Mus musculus Cep350 (Centrosome-associated protein 350)

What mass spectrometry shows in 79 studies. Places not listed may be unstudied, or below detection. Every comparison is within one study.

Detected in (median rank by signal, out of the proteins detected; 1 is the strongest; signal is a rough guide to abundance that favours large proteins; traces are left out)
• bone marrow inflammatory monocytes — no. 700 of 6700 (1 study)
• forearm bone — no. 730 of 6400 (1 study)
• pelvis — no. 1200 of 6100 (1 study)
• cortical GFP-negative cells — no. 1100 of 4700 (1 study)
• bone marrow neutrophils — no. 1100 of 3400 (1 study)
• blood progenitor cells — no. 1900 of 8300 (1 study)
• femur — no. 1800 of 6200 (1 study)
• Th17 cells — no. 2000 of 6000 (1 study)
• frontal cortex — no. 1800 of 4200 (1 study)
• fetal liver HSPCs — no. 1700 of 3800 (1 study)
• lymph node T cells — no. 2500 of 7000 (1 study)
• CD4+ T cells — no. 2800 of 7200 (4 studies, 1600 to 3900)
• liver — no. 2500 of 5700 (13 studies, middle half 310 to 2900)
• B cells — no. 2900 of 6800 (2 studies, 2000 to 3800)
• mini-oocytes — no. 2800 of 6000 (1 study)
• BV-2 cells — no. 3000 of 6100 (2 studies, 2400 to 3600)
• bone marrow-derived macrophages — no. 3500 of 8000 (2 studies, 2500 to 4600)
• MutuDC cells — no. 3200 of 6400 (1 study)
• spleen — no. 3200 of 6100 (3 studies, 2200 to 3600)
• E0771 cells — no. 3200 of 6000 (1 study)
• spinal cord macrophages — no. 3800 of 8400 (1 study)
• kidney — no. 3900 of 8600 (2 studies, 790 to 7100)
• spermatocytes — no. 3600 of 7000 (1 study)
• activated B cells — no. 3900 of 7800 (2 studies, 3500 to 4200)
• naive CD8+ T cells — no. 3000 of 4700 (2 studies, 2800 to 3200)
• round spermatids — no. 3700 of 7000 (1 study)
• microglia — no. 3800 of 7400 (3 studies, 3200 to 4000)
• CD8+ T cells — no. 3900 of 7400 (4 studies, 3000 to 5300)
• Th2 cells — no. 3800 of 7200 (2 studies, 3200 to 4400)
• B16-F10 cells — no. 4000 of 7400 (1 study)
• T cells — no. 3800 of 6800 (2 studies, 2600 to 5000)
• ML-1 cells — no. 3900 of 7000 (1 study)
• colon epithelial cells — no. 4000 of 7300 (2 studies, 3800 to 4200)
• colon epithelium (Mus musculus with Citrobacter rodentium) — no. 3900 of 6300 (1 study)
• astrocytes — no. 3900 of 6100 (1 study)
• posterior presomitic mesoderm — no. 4400 of 7400 (1 study)
• MIN6 cells — no. 4800 of 8300 (1 study)
• anterior presomitic mesoderm — no. 4600 of 7500 (1 study)
• somites — no. 4800 of 7500 (1 study)
• retina — no. 4900 of 7700 (1 study)
• NIH-3T3 cells — no. 4600 of 6800 (1 study)
• spermatogonia — no. 4900 of 7300 (1 study)
• glomeruli — no. 5700 of 9700 (1 study)
• IMG microglial cells — no. 5300 of 8300 (1 study)
• hepatoma cells — no. 5500 of 8600 (1 study)
• visceral adipose tissue — no. 5900 of 8700 (1 study)
• subcutaneous adipose tissue — no. 6100 of 8700 (1 study)

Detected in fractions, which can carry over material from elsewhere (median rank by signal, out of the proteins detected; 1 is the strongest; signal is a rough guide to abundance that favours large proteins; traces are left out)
• primary hepatocytes, culture medium — no. 620 of 2900 (1 study)
• dermal microvascular endothelial cells, extracellular vesicles — no. 900 of 3300 (1 study)
• liver, membranes — no. 970 of 3500 (1 study)
• kidney, nuclear extract — no. 1900 of 7200 (1 study)

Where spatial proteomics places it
• mitochondrion (UniProt gives cytoplasm and cytoskeleton) — primary neurons

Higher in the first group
• DSS colitis day 80 vs healthy, in decellularized extracellular matrix of colon from mice: 2.4x (n=5)
• wild-type Citrobacter rodentium infection vs uninfected, in intestinal epithelial cells isolated from the colon of mice: 1.7x (n=2)
• HCC recurrence vs no recurrence, in distant normal liver tissue of mice with hepatocellular carcinoma: 2.2x (n=7)

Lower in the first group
• LPS and IL-4 (24 h) vs naive, in CD19+ B cells sorted from lymph nodes of adult C57BL/6 mice: 2.1x (n=3)
• anti-CD40 (40 h) vs naive, in B cells purified from lymph nodes of adult C57BL/6 mice: 2.2x (n=3)
• anti-CD40 + IL-4 (40 h) vs naive, in B cells purified from lymph nodes of adult C57BL/6 mice: 2.1x (n=3)
• anti-IgM + anti-CD40 (40 h) vs naive, in B cells purified from lymph nodes of adult C57BL/6 mice: 2.4x (n=3)
• CD3/CD28 activation for 24 h vs non-stimulated, empty vector, in primary CD4+ T cells from mice transduced with an empty vector: 1.6x (n=4)
• CD3/CD28 activation for 48 h vs non-stimulated, empty vector, in primary CD4+ T cells from mice transduced with an empty vector: 1.5x (n=4)
• CD3/CD28 stimulation for 48 h vs not stimulated, Foxk1 knockout, in CD8+ T cells from wild-type mice: 1.6x (n=4)
• hepatocyte Tsc1 knockout vs wild type, in livers of adult female mice after 24 h fasting: 1.9x (n=4)
• 24 h 2D culture of primary hepatocytes vs whole liver, in primary hepatocytes isolated from liver of adult male C57BL/6NTac mice and 2D-cultured vs liver of adult male C57BL/6NTac mice: 1.9x (n=8)
• round spermatids vs late diplotene spermatocytes, in sorted male germ cells from mouse testis: 1.8x (n=3)

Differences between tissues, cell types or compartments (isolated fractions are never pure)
• kidney vs liver, ZT4, in Mus musculus nuclear extract: 1.9x higher (n=3)
• kidney vs liver, ZT7, in Mus musculus nuclear extract: 2.3x higher (n=3)

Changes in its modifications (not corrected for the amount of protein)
• S1200 phosphorylation (E9Q309): 450 mOsm/l medium vs 350 mOsm/l control, both at 37 °C, in quiescent primary lung fibroblasts from mice, grown to confluence in culture: 1.5x higher (n=2)
• S1200 phosphorylation (E9Q309): 32 °C vs 37 °C, both in 350 mOsm/l medium, in quiescent primary lung fibroblasts from mice, grown to confluence in culture: 1.3x higher (n=2)
• S1256 phosphorylation (E9Q309): insulin (100 nM, 10 min) vs no insulin, in dexamethasone-treated cells, in mouse 3T3-L1 adipocytes differentiated in culture: 7.6x higher (n=4)
• S1256 phosphorylation (E9Q309): insulin (100 nM, 10 min) vs no insulin, in MPQ-treated cells, in mouse 3T3-L1 adipocytes differentiated in culture: 10x higher (n=4)
• S1256 phosphorylation (E9Q309): insulin (100 nM, 10 min) vs no insulin, in antimycin A-treated cells, in mouse 3T3-L1 adipocytes differentiated in culture: 3.5x higher (n=4)
• S1256 phosphorylation (E9Q309): MEK inhibitor vs DMSO, in mouse Ba/F3 pro-B cells expressing JAK2 V617F: 1.6x lower (n=4)
• S1256 and/or S1259 phosphorylation (E9Q309): EPO vs untreated, wild-type JAK2, in mouse Ba/F3 pro-B cells expressing JAK2: 2x higher (n=4)
• S1256 and/or S1259 phosphorylation (E9Q309): ruxolitinib and EPO vs EPO alone, wild-type JAK2, in mouse Ba/F3 pro-B cells expressing JAK2: 3.8x lower (n=4)
• S1259 phosphorylation (E9Q309): insulin (100 nM, 10 min) vs no insulin, in dexamethasone-treated cells, in mouse 3T3-L1 adipocytes differentiated in culture: 5.6x higher (n=4)
• S1259 phosphorylation (E9Q309): insulin (100 nM, 10 min) vs no insulin, in MPQ-treated cells, in mouse 3T3-L1 adipocytes differentiated in culture: 4.6x higher (n=4)
• S1259 phosphorylation (E9Q309): insulin (100 nM, 10 min) vs no insulin, in antimycin A-treated cells, in mouse 3T3-L1 adipocytes differentiated in culture: 3.7x higher (n=4)
• S1259 phosphorylation (E9Q309): chronic insulin vs untreated, both insulin-stimulated, in mouse 3T3-L1 adipocytes differentiated in culture: 4.6x lower (n=4)
• S1259 phosphorylation (E9Q309): MEK inhibitor vs DMSO, in mouse Ba/F3 pro-B cells expressing JAK2 V617F: 1.6x lower (n=4)
• S1259 phosphorylation (E9Q309): Ybx1 shRNA knockdown vs non-targeting shRNA, in mouse Ba/F3 pro-B cells expressing JAK2 V617F: 1.8x higher (n=4)
• S1261 phosphorylation (E9Q309): chronic insulin vs untreated, both insulin-stimulated, in mouse 3T3-L1 adipocytes differentiated in culture: 6.1x lower (n=4)
• S1582 and/or S1585 phosphorylation (E9Q309): EPO vs untreated, wild-type JAK2, in mouse Ba/F3 pro-B cells expressing JAK2: quantified only in WT untreated (n=4)
• S1812 phosphorylation (E9Q309): chronic insulin vs untreated, both insulin-stimulated, in mouse 3T3-L1 adipocytes differentiated in culture: 1.5x higher (n=4)
• S1812 phosphorylation (E9Q309): TNF vs untreated, both insulin-stimulated, in mouse 3T3-L1 adipocytes differentiated in culture: 1.6x higher (n=4)
• S2221 phosphorylation (E9Q309): dexamethasone vs untreated, both insulin-stimulated, in mouse 3T3-L1 adipocytes differentiated in culture: 1.7x higher (n=4)
• S2221 phosphorylation (E9Q309): TNF vs untreated, both insulin-stimulated, in mouse 3T3-L1 adipocytes differentiated in culture: 1.7x higher (n=4)
• S2221 phosphorylation (E9Q309): dexamethasone vs untreated, both unstimulated, in mouse 3T3-L1 adipocytes differentiated in culture: 1.7x higher (n=4)
• S2221 phosphorylation (E9Q309): MEK inhibitor vs DMSO, in mouse Ba/F3 pro-B cells expressing JAK2 V617F: 2.1x higher (n=4)
• S2391 phosphorylation (E9Q309): HBSS starvation (1 h) vs fed DMEM, in ULK1-re-expressing cells, in ULK1/ULK2 double knockout mouse embryonic fibroblasts: 1.6x higher (n=5)
• S2421 phosphorylation (E9Q309): dexamethasone vs untreated, both insulin-stimulated, in mouse 3T3-L1 adipocytes differentiated in culture: 2.1x higher (n=4)
• S691 phosphorylation (E9Q309): chronic insulin vs untreated, both insulin-stimulated, in mouse 3T3-L1 adipocytes differentiated in culture: 1.9x higher (n=4)
• S691 phosphorylation (E9Q309): dexamethasone vs untreated, both insulin-stimulated, in mouse 3T3-L1 adipocytes differentiated in culture: 1.9x higher (n=4)
• S691 phosphorylation (E9Q309): TNF vs untreated, both insulin-stimulated, in mouse 3T3-L1 adipocytes differentiated in culture: 1.8x higher (n=4)
• S691 phosphorylation (E9Q309): dexamethasone vs untreated, both unstimulated, in mouse 3T3-L1 adipocytes differentiated in culture: 2.4x higher (n=4)
• S874 phosphorylation (E9Q309): 450 mOsm/l medium vs 350 mOsm/l control, both at 37 °C, in quiescent primary lung fibroblasts from mice, grown to confluence in culture: 1.3x higher (n=2)
• T1255 phosphorylation (E9Q309): 72 h of epiblast-like cell induction vs untreated, in mouse embryonic stem cells (E14TG2a) differentiated towards epiblast-like cells: 4.2x higher (n=4)